Clostridioides difficile rplX (Large ribosomal subunit protein uL24) [Q18CG6]

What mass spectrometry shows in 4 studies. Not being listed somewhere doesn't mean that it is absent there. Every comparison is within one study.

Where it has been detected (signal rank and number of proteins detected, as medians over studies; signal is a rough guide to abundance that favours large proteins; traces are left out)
* cultured cells: #18 of 1600 (3 studies, 8 to 87)
* cultured cells (Clostridioides difficile with Agathobacter rectalis): #130 of 1700 (1 study)
* spores: #670 of 1100 (1 study)